# aer – Aerotaxis receptor, Burkholderia cenocepacia

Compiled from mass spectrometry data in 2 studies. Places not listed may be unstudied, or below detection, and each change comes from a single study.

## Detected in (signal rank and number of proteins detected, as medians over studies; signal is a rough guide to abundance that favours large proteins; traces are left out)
- cultured cells: no. 680 of 3200 (2 studies, 200 to 1200)

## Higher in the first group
- Burkholderia cenocepacia K56-2 whole cells grown in LB; pglL complemented vs pglL deletion: 2.3× (n=5)

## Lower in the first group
- Burkholderia cenocepacia K56-2 whole cells grown in LB; pglL deletion vs wild type: 4× (n=5)
- Burkholderia cenocepacia K56-2 whole cells grown in LB; OGC deletion vs wild type: 9× (n=5)
- Burkholderia cenocepacia K56-2 whole cells grown in LB; pglL and OGC double deletion vs wild type: 6.4× (n=5)
- Burkholderia cenocepacia K56-2 cells; pglL deletion vs wild type: 1.5× (n=4)
- Burkholderia cenocepacia K56-2 cells; fliF deletion vs wild type: 3.1× (n=4)